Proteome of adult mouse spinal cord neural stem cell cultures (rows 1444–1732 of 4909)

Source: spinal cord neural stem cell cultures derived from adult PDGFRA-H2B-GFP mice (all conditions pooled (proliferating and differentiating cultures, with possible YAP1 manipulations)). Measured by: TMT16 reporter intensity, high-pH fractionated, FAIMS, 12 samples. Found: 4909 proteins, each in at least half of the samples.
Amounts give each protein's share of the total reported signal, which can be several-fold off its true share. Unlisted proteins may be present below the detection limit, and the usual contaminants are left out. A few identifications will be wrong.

| rank | gene | abundance (ppm) |
| --- | --- | --- |
| 1444 | Slc25a1 | 160 |
| 1445 | Celf2 | 160 |
| 1446 | Pabpn1 | 160 |
| 1447 | Metap2 | 160 |
| 1448 | Kif1a | 160 |
| 1449 | Rwdd1 | 160 |
| 1450 | Ap1m1 | 160 |
| 1451 | Slc27a4 | 160 |
| 1452 | Snx2 | 160 |
| 1453 | Fto | 160 |
| 1454 | Gdpd1 | 160 |
| 1455 | Ndufs4 | 150 |
| 1456 | Arfgap1 | 150 |
| 1457 | Rbbp7 | 150 |
| 1458 | Map1s | 150 |
| 1459 | Psap | 150 |
| 1460 | Snrpb2 | 150 |
| 1461 | Tubb2b | 150 |
| 1462 | Prmt5 | 150 |
| 1463 | Rbm4 | 150 |
| 1464 | Ptms | 150 |
| 1465 | Pdcd4 | 150 |
| 1466 | Pogz | 150 |
| 1467 | Ndufa12 | 150 |
| 1468 | Zmym4 | 150 |
| 1469 | Psmd14 | 150 |
| 1470 | Ints1 | 150 |
| 1471 | Ppp1cb | 150 |
| 1472 | Arhgap12 | 150 |
| 1473 | Nampt | 150 |
| 1474 | Ociad1 | 150 |
| 1475 | Edf1 | 150 |
| 1476 | Ndufv2 | 150 |
| 1477 | Ramac | 150 |
| 1478 | Mettl3 | 150 |
| 1479 | Hdac1 | 150 |
| 1480 | Clic1 | 150 |
| 1481 | Dbt | 150 |
| 1482 | Erp44 | 150 |
| 1483 | Trim33 | 150 |
| 1484 | Ankrd17 | 150 |
| 1485 | Ylpm1 | 150 |
| 1486 | Clint1 | 150 |
| 1487 | Nap1l5 | 150 |
| 1488 | Tsg101 | 150 |
| 1489 | Ndufs5 | 150 |
| 1490 | Mcm4 | 150 |
| 1491 | Capn2 | 150 |
| 1492 | Purb | 150 |
| 1493 | Cfap20 | 150 |
| 1494 | Rbm22 | 150 |
| 1495 | Nsd2 | 150 |
| 1496 | Pnpt1 | 150 |
| 1497 | Gar1 | 150 |
| 1498 | Lancl1 | 150 |
| 1499 | Emc2 | 150 |
| 1500 | Srsf11 | 150 |
| 1501 | Dpp3 | 150 |
| 1502 | Usp24 | 150 |
| 1503 | Washc2 | 150 |
| 1504 | Tmx3 | 150 |
| 1505 | Mtco2 | 150 |
| 1506 | Ctsb | 150 |
| 1507 | Bsg | 150 |
| 1508 | Arpin | 150 |
| 1509 | Stxbp1 | 150 |
| 1510 | Bud31 | 150 |
| 1511 | Pcna | 140 |
| 1512 | Wdr6 | 140 |
| 1513 | RtcA | 140 |
| 1514 | Dnajc10 | 140 |
| 1515 | Ogfr | 140 |
| 1516 | P4ha1 | 140 |
| 1517 | Nedd8 | 140 |
| 1518 | Rps6ka5 | 140 |
| 1519 | Cryz | 140 |
| 1520 | Stx7 | 140 |
| 1521 | Wdr48 | 140 |
| 1522 | Snrpc | 140 |
| 1523 | Smarcc1 | 140 |
| 1524 | Cdk11b | 140 |
| 1525 | Rnf2 | 140 |
| 1526 | Ddah2 | 140 |
| 1527 | Sugp2 | 140 |
| 1528 | Apoo | 140 |
| 1529 | Stat1 | 140 |
| 1530 | Asph | 140 |
| 1531 | Gtf2f2 | 140 |
| 1532 | Uchl5 | 140 |
| 1533 | Stat3 | 140 |
| 1534 | Dnajc5 | 140 |
| 1535 | Preb | 140 |
| 1536 | Hras | 140 |
| 1537 | Cpne3 | 140 |
| 1538 | Lman1 | 140 |
| 1539 | Cyp20a1 | 140 |
| 1540 | Lsm14a | 140 |
| 1541 | Nhlrc2 | 140 |
| 1542 | Rrs1 | 140 |
| 1543 | Txnl1 | 140 |
| 1544 | Ctsz | 140 |
| 1545 | Umps | 140 |
| 1546 | Phf3 | 140 |
| 1547 | Tm9sf2 | 140 |
| 1548 | Mark3 | 140 |
| 1549 | Znf24 | 140 |
| 1550 | Gphn | 140 |
| 1551 | Gpx1 | 140 |
| 1552 | Scamp5 | 140 |
| 1553 | Abcf3 | 140 |
| 1554 | Fut8 | 140 |
| 1555 | Snu13 | 140 |
| 1556 | Papola | 140 |
| 1557 | Dhrs7b | 140 |
| 1558 | Cacybp | 140 |
| 1559 | Tmx1 | 140 |
| 1560 | Rrp1 | 140 |
| 1561 | Ssr4 | 140 |
| 1562 | Phldb1 | 140 |
| 1563 | Hmox2 | 140 |
| 1564 | Evi5l | 140 |
| 1565 | Mtcl2 | 140 |
| 1566 | Ptma | 140 |
| 1567 | Pdhx | 140 |
| 1568 | Slc12a4 | 140 |
| 1569 | Nup153 | 140 |
| 1570 | Pcyox1l | 140 |
| 1571 | Ube4b | 140 |
| 1572 | Crk | 140 |
| 1573 | Dnajc3 | 140 |
| 1574 | Vps45 | 140 |
| 1575 | Epn2 | 140 |
| 1576 | Wdr45b | 140 |
| 1577 | Ykt6 | 140 |
| 1578 | Raver1 | 140 |
| 1579 | Dsp | 140 |
| 1580 | Gusb | 140 |
| 1581 | Ppp2r2a | 140 |
| 1582 | Q91V76 | 140 |
| 1583 | Mrpl28 | 140 |
| 1584 | Srprb | 140 |
| 1585 | Golga5 | 130 |
| 1586 | Rab35 | 130 |
| 1587 | Ptk2 | 130 |
| 1588 | Bicd2 | 130 |
| 1589 | Nme3 | 130 |
| 1590 | Cpsf7 | 130 |
| 1591 | Eef1e1 | 130 |
| 1592 | Ndufa5 | 130 |
| 1593 | Ppp1r14b | 130 |
| 1594 | Ash2l | 130 |
| 1595 | Uba6 | 130 |
| 1596 | Ap2a2 | 130 |
| 1597 | Impa1 | 130 |
| 1598 | Paip1 | 130 |
| 1599 | Rpl36 | 130 |
| 1600 | Sh3glb1 | 130 |
| 1601 | Ampd3 | 130 |
| 1602 | Rpl34 | 130 |
| 1603 | Naxd | 130 |
| 1604 | Bckdha | 130 |
| 1605 | Srgap1 | 130 |
| 1606 | Ncor2 | 130 |
| 1607 | Gnpda2 | 130 |
| 1608 | Tmx2 | 130 |
| 1609 | Manf | 130 |
| 1610 | Dnajc7 | 130 |
| 1611 | Gnb1 | 130 |
| 1612 | Ctnna2 | 130 |
| 1613 | Tpmt | 130 |
| 1614 | Znf629 | 130 |
| 1615 | Ftsj3 | 130 |
| 1616 | Map1b | 130 |
| 1617 | Cap2 | 130 |
| 1618 | Rexo4 | 130 |
| 1619 | Hspa2 | 130 |
| 1620 | Slc25a20 | 130 |
| 1621 | Iqgap2 | 130 |
| 1622 | Nfix | 130 |
| 1623 | Drg2 | 130 |
| 1624 | Mrps22 | 130 |
| 1625 | Dynll2 | 130 |
| 1626 | Fech | 130 |
| 1627 | Agk | 130 |
| 1628 | Csnk1d/Csnk1e | 130 |
| 1629 | Uap1l1 | 130 |
| 1630 | Hacd2 | 130 |
| 1631 | Pdxdc1 | 130 |
| 1632 | Khdrbs3 | 130 |
| 1633 | Myg1 | 130 |
| 1634 | Rrp12 | 130 |
| 1635 | Gnl3 | 130 |
| 1636 | Srm | 130 |
| 1637 | Hectd1 | 130 |
| 1638 | Nudcd1 | 130 |
| 1639 | Abhd6 | 130 |
| 1640 | Mapk9/Mapk8/Mapk10 | 130 |
| 1641 | Scamp1 | 130 |
| 1642 | Vta1 | 130 |
| 1643 | Dcakd | 130 |
| 1644 | Pdxk | 130 |
| 1645 | Ppp6r1 | 130 |
| 1646 | Cops7a | 130 |
| 1647 | Rab8a | 130 |
| 1648 | Ube2v2 | 130 |
| 1649 | Rpl7l1 | 130 |
| 1650 | Osbpl9 | 130 |
| 1651 | Cbfb | 130 |
| 1652 | Psmd8 | 130 |
| 1653 | Strip1 | 130 |
| 1654 | Thoc3 | 130 |
| 1655 | Usp15 | 130 |
| 1656 | Txndc12 | 130 |
| 1657 | Dync1li2 | 130 |
| 1658 | Smap1 | 130 |
| 1659 | Il16 | 130 |
| 1660 | Arl1 | 130 |
| 1661 | Srsf4 | 130 |
| 1662 | Man2b1 | 130 |
| 1663 | Cyria | 130 |
| 1664 | Lzic | 130 |
| 1665 | Supv3l1 | 130 |
| 1666 | Znf512 | 130 |
| 1667 | Tbc1d15 | 130 |
| 1668 | Ndufc2 | 120 |
| 1669 | Aqr | 120 |
| 1670 | Chtop | 120 |
| 1671 | Znf326 | 120 |
| 1672 | Sec16a | 120 |
| 1673 | Dhx36 | 120 |
| 1674 | Afg2a | 120 |
| 1675 | Cpe | 120 |
| 1676 | Lima1 | 120 |
| 1677 | Gkap1 | 120 |
| 1678 | Zc3h15 | 120 |
| 1679 | Mtarc2 | 120 |
| 1680 | Csnk1a1 | 120 |
| 1681 | Pmpca | 120 |
| 1682 | Sh3pxd2b | 120 |
| 1683 | Larp1 | 120 |
| 1684 | Ppm1a | 120 |
| 1685 | Hgs | 120 |
| 1686 | Mrpl3 | 120 |
| 1687 | Pgap1 | 120 |
| 1688 | Abhd12 | 120 |
| 1689 | Brd3 | 120 |
| 1690 | Myo18a | 120 |
| 1691 | Crot | 120 |
| 1692 | Fip1l1 | 120 |
| 1693 | Arglu1 | 120 |
| 1694 | Lnpep | 120 |
| 1695 | Pycr3 | 120 |
| 1696 | Ltn1 | 120 |
| 1697 | Rbbp4 | 120 |
| 1698 | Cpped1 | 120 |
| 1699 | Plcg1 | 120 |
| 1700 | Magoh/Magohb | 120 |
| 1701 | Qdpr | 120 |
| 1702 | Tln2 | 120 |
| 1703 | Jup | 120 |
| 1704 | Flii | 120 |
| 1705 | Sec24b | 120 |
| 1706 | Fkbp2 | 120 |
| 1707 | Acyp1 | 120 |
| 1708 | Nat10 | 120 |
| 1709 | Ccdc124 | 120 |
| 1710 | Nudt3 | 120 |
| 1711 | Cisd2 | 120 |
| 1712 | Emc8 | 120 |
| 1713 | Tkfc | 120 |
| 1714 | Nmt1 | 120 |
| 1715 | Mcm5 | 120 |
| 1716 | Tm9sf3 | 120 |
| 1717 | Ncbp2 | 120 |
| 1718 | Nup54 | 120 |
| 1719 | Sf3a2 | 120 |
| 1720 | Stag1 | 120 |
| 1721 | Tsnax | 120 |
| 1722 | Atg3 | 120 |
| 1723 | Vps11 | 120 |
| 1724 | Mrps31 | 120 |
| 1725 | Mrps7 | 120 |
| 1726 | Rnf114 | 120 |
| 1727 | Mcmbp | 120 |
| 1728 | Chmp4b | 120 |
| 1729 | Pus7 | 120 |
| 1730 | Prkar1a | 120 |
| 1731 | Armcx3 | 120 |
| 1732 | Slc33a1 | 120 |